Mus musculus Ckap4 – Cytoskeleton-associated protein 4 (entries 1 to 276 of 552)

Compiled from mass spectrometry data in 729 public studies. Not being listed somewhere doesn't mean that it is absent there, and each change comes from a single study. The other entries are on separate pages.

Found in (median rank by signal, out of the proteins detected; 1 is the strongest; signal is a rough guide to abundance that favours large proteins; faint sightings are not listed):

* cardiac endothelial cells  #23 of 2100 (1 study)
* lymph node fibroblastic reticular cells  #29 of 2800 (1 study)
* pulmonary artery smooth muscle cells  #29 of 2200 (1 study)
* pericytes  #61 of 5000 (1 study)
* skin fibroblasts  #71 of 5400 (1 study)
* liver endothelial cells  #77 of 4100 (1 study)
* sublingual gland  #84 of 3900 (1 study)
* colon epithelium (Mus musculus with Citrobacter rodentium)  #120 of 6300 (1 study)
* lung fibroblasts  #130 of 7100 (1 study)
* KP-1 cells  #92 of 3600 (1 study)
* granulosa cells  #87 of 3200 (1 study)
* tenocytes  #120 of 6200 (1 study)
* periodontal ligament  #35 of 500 (1 study)
* NIH-3T3 cells  #110 of 4600 (8 studies, middle half 100 to 140)
* CLU177 cells  #100 of 4100 (1 study)
* forepaw  #98 of 3500 (1 study)
* Purkinje cells  #86 of 2600 (1 study)
* TtT/GF cells  #85 of 2000 (1 study)
* bone marrow neutrophils  #120 of 3700 (4 studies, 110 to 400)
* fibroblasts  #160 of 6400 (2 studies, 44 to 280)
* alveolar type 2 cells  #130 of 3700 (1 study)
* calvarial osteoblasts  #160 of 4800 (1 study)
* embryonic fibroblasts  #160 of 4800 (26 studies, middle half 89 to 300)
* Y1 cells  #140 of 3400 (1 study)
* monocytic MDSCs  #110 of 1900 (1 study)
* back skin  #160 of 3600 (1 study)
* liver sinusoidal endothelial cells  #210 of 6500 (1 study)
* NCU10K cells  #160 of 3600 (1 study)
* primary myoblasts  #200 of 5000 (2 studies, 93 to 300)
* cortical astrocytes  #170 of 3900 (2 studies, 140 to 210)
* bEnd.3 cells  #210 of 5300 (2 studies, 60 to 360)
* hepatocellular carcinoma tumor  #96 of 1100 (1 study)
* pelvis  #230 of 6100 (1 study)
* humerus  #46 of 240 (1 study)
* 3T3-L1 adipocytes  #160 of 3000 (1 study)
* bone marrow monocytes  #190 of 4100 (1 study)
* B16-F10 cells  #260 of 7400 (1 study)
* LLC cells  #230 of 5500 (1 study)
* forearm bone  #250 of 6400 (1 study)
* lineage-negative bone marrow cells  #200 of 4000 (1 study)
* diaphragm  #270 of 6100 (1 study)
* abscess interface (Mus musculus with Staphylococcus aureus)  #160 of 2200 (1 study)
* bone marrow inflammatory monocytes  #280 of 6700 (1 study)
* LM3 cells  #270 of 5800 (1 study)
* MH22a cells  #280 of 6300 (1 study)
* cardiac outflow tract  #280 of 6200 (1 study)
* lung endothelial cells  #110 of 900 (1 study)
* RAW264.7 cells (Mus musculus with Streptococcus suis)  #190 of 2800 (1 study)
* hepatoma cells  #350 of 8600 (1 study)
* Neuro-2a cells  #280 of 5200 (4 studies, 81 to 480)
* calvaria  #260 of 4600 (1 study)
* AML cells  #300 of 5600 (1 study)
* cultured hippocampal neurons  #260 of 4400 (1 study)
* kidney abscess (Mus musculus with Staphylococcus aureus)  #180 of 2100 (1 study)
* MPC3 cells  #200 of 2500 (1 study)
* colon epithelial cells  #280 of 4700 (5 studies, 200 to 480)
* cortical cultures (Mus musculus with Human alphaherpesvirus 1)  #260 of 4100 (1 study)
* primary neurons  #300 of 5000 (2 studies, 200 to 400)
* MEF cells  #310 of 5100 (1 study)
* pancreatic ductal adenocarcinoma xenograft (Homo sapiens with Mus musculus)  #230 of 2800 (1 study)
* osteoclasts  #260 of 3400 (1 study)
* cecal submucosal edema  #210 of 2100 (1 study)
* lung tumor  #320 of 5000 (2 studies, 180 to 460)
* cortical neurons (Mus musculus with West Nile virus)  #340 of 4800 (1 study)
* femur  #290 of 3700 (2 studies, 190 to 400)
* tail tendon  #240 of 2300 (1 study)
* trachea  #180 of 1300 (1 study)
* glomerular endothelial cells  #320 of 4000 (1 study)
* peritoneal exudate cells  #350 of 4700 (1 study)
* cortical thymic epithelial cells  #290 of 2900 (1 study)
* embryo head  #460 of 7400 (1 study)
* ML-1 cells  #460 of 7000 (1 study)
* cortical cultures  #290 of 2700 (2 studies, 210 to 360)
* C2C12 cells  #440 of 6100 (2 studies, 370 to 500)
* mesangial cells  #340 of 3500 (1 study)
* lacrimal gland  #220 of 1500 (1 study)
* skin  #300 of 2600 (4 studies, 66 to 1000)
* KPK cells  #360 of 3700 (1 study)
* mixed forebrain culture  #340 of 3300 (1 study)
* cortical projection neurons  #230 of 1400 (1 study)
* middle cerebral artery  #200 of 1100 (1 study)
* lung neutrophils  #380 of 4000 (2 studies, 250 to 520)
* GT1-7 cells  #380 of 3700 (1 study)
* forebrain excitatory neurons  #420 of 4700 (1 study)
* MIN6 cells  #470 of 5600 (2 studies, 150 to 790)
* gastric epithelial cells  #420 of 4400 (1 study)
* thoracic aorta  #420 of 4400 (2 studies, 270 to 570)
* heart endothelial cells  #180 of 820 (1 study)
* hematopoietic stem cells  #460 of 5100 (2 studies, 210 to 710)
* RAW264.7 cells  #450 of 4900 (5 studies, 99 to 1200)
* muscle satellite cells  #340 of 2700 (1 study)
* Pfa1 cells  #410 of 4100 (1 study)
* anterior presomitic mesoderm  #560 of 7500 (1 study)
* aortic arch  #270 of 1700 (3 studies, 130 to 380)
* spinal cord neural stem cells  #480 of 5400 (1 study)
* CT26 cells  #300 of 2100 (1 study)
* lung tumor-derived cells  #280 of 1800 (1 study)
* CGR8 cells  #520 of 6000 (1 study)
* lens  #370 of 3100 (2 studies, 300 to 440)
* N9 microglia  #530 of 6300 (1 study)
* submandibular gland  #420 of 3900 (1 study)
* cortical neurons  #480 of 4900 (9 studies, middle half 460 to 610)
* ovary  #570 of 6900 (2 studies, 430 to 700)
* posterior presomitic mesoderm  #590 of 7400 (1 study)
* paw skin  #580 of 6900 (2 studies, 540 to 620)
* sciatic nerve  #560 of 6400 (5 studies, 240 to 1600)
* podocytes  #520 of 5500 (2 studies, 280 to 770)
* tendon  #390 of 3000 (2 studies, 260 to 510)
* C2C12 myotubes  #430 of 3700 (4 studies, 290 to 700)
* neural retina  #570 of 6200 (2 studies, 560 to 580)
* somites  #630 of 7500 (1 study)
* head  #570 of 5800 (1 study)
* bone marrow-derived dendritic cells (Mus musculus with Murine coronavirus)  #380 of 2600 (1 study)
* lung adenocarcinoma cells  #570 of 5500 (1 study)
* small cell lung cancer cells  #590 of 5700 (1 study)
* pancreatic islets  #590 of 5700 (6 studies, 150 to 1400)
* pancreatic epithelial cells  #580 of 5400 (1 study)
* preosteoclasts  #600 of 5600 (1 study)
* prostate  #440 of 3100 (2 studies, 320 to 560)
* immortalized macrophages  #480 of 3400 (2 studies, 250 to 700)
* dorsal root ganglion  #730 of 7900 (3 studies, 220 to 950)
* blood progenitor cells  #750 of 8300 (1 study)
* spinal cord stem cell cultures  #580 of 4900 (1 study)
* proximal colon  #650 of 5900 (1 study)
* bone marrow myeloid cells  #150 of 300 (1 study)
* heart left ventricle  #510 of 3500 (6 studies, 220 to 910)
* cornea  #270 of 1000 (2 studies, 220 to 320)
* heart infarct border zone  #460 of 2900 (1 study)
* dorsal root ganglion macrophages  #370 of 1900 (1 study)
* right atrium  #640 of 5500 (2 studies, 340 to 940)
* muscle stem cells  #660 of 5900 (2 studies, 660 to 670)
* spinal cord macrophages  #790 of 8400 (1 study)
* small mesenteric artery  #280 of 1100 (1 study)
* embryonic cerebral cortex  #680 of 6200 (2 studies, 520 to 850)
* intestinal crypts  #540 of 3800 (2 studies, 420 to 660)
* cortico-hippocampal neurons  #550 of 3800 (1 study)
* inhibitory forebrain neurons  #550 of 3800 (1 study)
* lung  #630 of 5000 (21 studies, middle half 430 to 820)
* embryo  #680 of 5700 (1 study)
* MC3T3 cells  #200 of 480 (1 study)
* circle of Willis  #580 of 4000 (1 study)
* cultured microglia  #780 of 7000 (1 study)
* left atrium  #680 of 5300 (2 studies, 310 to 1000)
* right ventricle  #660 of 4900 (3 studies, 450 to 1600)
* bone marrow  #480 of 2600 (5 studies, 130 to 640)
* skeletal muscle endothelial cells  #270 of 810 (1 study)
* NSC-34 cells  #760 of 6300 (1 study)
* E0771 cells  #740 of 6000 (1 study)
* blood myeloid cells  #740 of 6000 (1 study)
* distal colon  #740 of 6000 (1 study)
* retina  #590 of 3800 (14 studies, middle half 410 to 870)
* myeloid-derived suppressor cells  #180 of 340 (1 study)
* bone marrow-derived dendritic cells  #530 of 2900 (2 studies, 400 to 670)
* ileum  #620 of 3800 (2 studies, 370 to 880)
* kidney glomerulus  #940 of 8800 (1 study)
* cerebral microvessels  #480 of 2300 (1 study)
* testis  #730 of 5200 (9 studies, middle half 630 to 1200)
* aorta  #540 of 2800 (6 studies, 240 to 880)
* hippocampal neurons  #870 of 7300 (2 studies, 750 to 1000)
* B16 cells  #770 of 5600 (1 study)
* colon  #600 of 3300 (12 studies, middle half 490 to 730)
* Pfa1 embryonic fibroblasts  #460 of 1900 (1 study)
* round spermatids  #840 of 6100 (2 studies, 560 to 1100)
* superior mesenteric artery  #530 of 2400 (1 study)
* stomach  #960 of 7700 (3 studies, 520 to 1200)
* cornea (Mus musculus with Homo sapiens)  #320 of 830 (1 study)
* renal proximal tubule cells  #510 of 2000 (1 study)
* mammary xenograft tumor (Homo sapiens with Mus musculus)  #1000 of 8100 (1 study)
* colon tuft cells  #330 of 830 (1 study)
* extensor digitorum longus muscle  #670 of 3400 (2 studies, 200 to 1100)
* peritoneal macrophages  #950 of 6800 (1 study)
* colon secretory progenitor cells  #400 of 1100 (1 study)
* left ventricle  #820 of 4800 (5 studies, 430 to 2000)
* B cells  #920 of 6000 (3 studies, 540 to 1200)
* bone marrow-derived macrophages  #790 of 4300 (12 studies, middle half 270 to 1100)
* BV-2 cells  #950 of 6000 (5 studies, 760 to 1100)
* intestinal epithelial cells  #1000 of 7300 (1 study)
* embryonic stem cells  #860 of 4900 (26 studies, middle half 530 to 1200)
* forebrain  #840 of 4700 (2 studies, 530 to 1100)
* colon (Mus musculus with Citrobacter rodentium)  #850 of 4700 (1 study)
* gonadal white adipocytes  #1100 of 7600 (1 study)
* sperm  #820 of 4200 (3 studies, 310 to 1000)
* soleus muscle  #850 of 4500 (6 studies, 180 to 1800)
* brain endothelial cells  #770 of 3700 (6 studies, 260 to 1600)
* mIMCD-3 cells  #900 of 5100 (2 studies, 410 to 1400)
* gastruloids  #920 of 5000 (1 study)
* retinal progenitor cells  #910 of 4700 (1 study)
* blood basophils  #800 of 3700 (1 study)
* quadriceps muscle  #870 of 4200 (2 studies, 140 to 1600)
* colon enterocytes  #520 of 1500 (1 study)
* aortic root  #660 of 2400 (1 study)
* intestinal smooth muscle  #420 of 960 (1 study)
* neocortex  #980 of 5100 (1 study)
* spermatogonia  #1100 of 5900 (2 studies, 800 to 1300)
* large intestine  #1200 of 7300 (1 study)
* back skin dermis  #600 of 1900 (1 study)
* liver-recruited macrophages  #940 of 4600 (1 study)
* neural stem cells  #830 of 3600 (4 studies, 340 to 1700)
* visceral adipose tissue  #1300 of 8700 (1 study)
* BMA3.1A7 cells  #1000 of 5500 (1 study)
* hippocampal CA pyramidal cell layer  #860 of 3800 (1 study)
* astrocytes  #1200 of 6800 (2 studies, 870 to 1500)
* prefrontal cortex  #1100 of 5600 (4 studies, 820 to 1700)
* intestinal villus  #460 of 1000 (1 study)
* peritoneal mast cells  #1000 of 4700 (1 study)
* glomerulus  #960 of 4200 (5 studies, 380 to 1500)
* hippocampal slice culture  #620 of 1800 (1 study)
* thalamus  #1400 of 8800 (1 study)
* intestinal crypt (Paneth cell-enriched)  #480 of 1000 (1 study)
* glomeruli  #1500 of 9700 (1 study)
* cardiomyocytes  #960 of 3900 (2 studies, 880 to 1000)
* spleen  #1200 of 6300 (12 studies, middle half 630 to 1500)
* spermatocytes  #1300 of 7000 (1 study)
* microglia  #1200 of 5600 (10 studies, middle half 960 to 1400)
* Renca cells  #480 of 920 (1 study)
* intestine  #1200 of 6000 (4 studies, 420 to 1900)
* spleen B cells  #1200 of 5900 (2 studies, 1200 to 1300)
* heart  #960 of 3600 (33 studies, middle half 600 to 1300)
* muscle-tendon junction  #940 of 3400 (1 study)
* CD4+ T cells  #1400 of 7100 (3 studies, 1300 to 2700)
* dentate gyrus granule cell layer  #1000 of 3700 (1 study)
* alveolar macrophages  #1000 of 4000 (1 study)
* colon absorptive progenitor cells  #680 of 1600 (1 study)
* epididymal white adipose tissue  #1200 of 4800 (5 studies, 350 to 2100)
* jejunum  #1200 of 5400 (3 studies, 1100 to 1700)
* reprogrammed hepatocytes  #1000 of 3800 (1 study)
* cerebral cortex  #1200 of 4800 (14 studies, middle half 940 to 1400)
* Hoxb8-FL cells  #900 of 2600 (1 study)
* saliva  #930 of 2700 (1 study)
* ear dermis  #790 of 2000 (1 study)
* subcutaneous white adipose tissue  #1400 of 6100 (3 studies, 1400 to 2600)
* subcutaneous adipose tissue  #1700 of 8700 (1 study)
* cortical GFP-negative cells  #1200 of 3900 (2 studies, 570 to 1800)
* leukemia stem cells  #1400 of 6100 (2 studies, 510 to 2400)
* pancreas  #1600 of 7000 (3 studies, 1100 to 2900)
* colonic mucus  #730 of 1500 (1 study)
* brainstem  #1300 of 5000 (2 studies, 940 to 1700)
* muscle  #1100 of 3500 (2 studies, 960 to 1300)
* cecum  #1200 of 4200 (1 study)
* brain  #1400 of 5500 (38 studies, middle half 920 to 2200)
* cancer-associated fibroblasts  #1500 of 5500 (1 study)
* synovial fluid  #870 of 2000 (1 study)
* adipose tissue  #1600 of 6500 (1 study)
* pluripotent stem cells  #1700 of 7000 (1 study)
* ventral tegmental area  #1100 of 3200 (1 study)
* fetal liver HSPCs  #1200 of 3800 (1 study)
* tibialis anterior muscle  #1100 of 3000 (1 study)
* kidney (Mus musculus with Mouse kidney parvovirus)  #920 of 2100 (1 study)
* J774A.1 cells  #1600 of 5900 (1 study)
* suprachiasmatic nucleus  #780 of 1500 (1 study)
* Hepa 1-6 cells  #1600 of 6100 (2 studies, 1500 to 1600)
* EpH4 cells  #860 of 1800 (1 study)
* iKras PDAC cells  #1500 of 5100 (1 study)
* small intestine  #1600 of 6000 (2 studies, 1100 to 2100)
* neuroblastoma tumor  #1900 of 8200 (2 studies, 1400 to 2400)
* pancreatic cancer organoids  #1500 of 5100 (1 study)
* cochlea  #760 of 1300 (1 study)
* frontal cortex  #1600 of 5400 (2 studies, 1200 to 2000)
* cerebellum  #1400 of 3600 (11 studies, middle half 1100 to 1400)
* kidney  #1700 of 5700 (21 studies, middle half 1200 to 3100)
* gonadal adipose tissue  #1800 of 6400 (1 study)
* Th17 cells  #1800 of 6000 (1 study)
* cortex  #1700 of 5400 (2 studies, 1700 to 1800)
* dentate gyrus  #1500 of 3800 (2 studies, 1400 to 1500)
* activated B cells  #2100 of 7800 (2 studies, 1600 to 2600)
* flexor digitorum brevis muscle  #990 of 1700 (1 study)
* medial prefrontal cortex  #1200 of 2400 (1 study)
* thymus  #2200 of 7900 (2 studies, 1900 to 2500)
* spinal cord  #1800 of 5300 (2 studies, 1200 to 2400)
* hippocampus  #1700 of 4500 (35 studies, middle half 1400 to 2100)
* pancreatic cancer cells  #2200 of 7100 (1 study)
* naive CD4+ T cells  #1500 of 3100 (1 study)
* colon crypt stem cells  #1100 of 1600 (1 study)
* mini-oocytes  #2100 of 6000 (1 study)
* skeletal muscle  #1700 of 3800 (9 studies, middle half 410 to 2200)
* IMG microglial cells  #2500 of 7700 (2 studies, 2200 to 2800)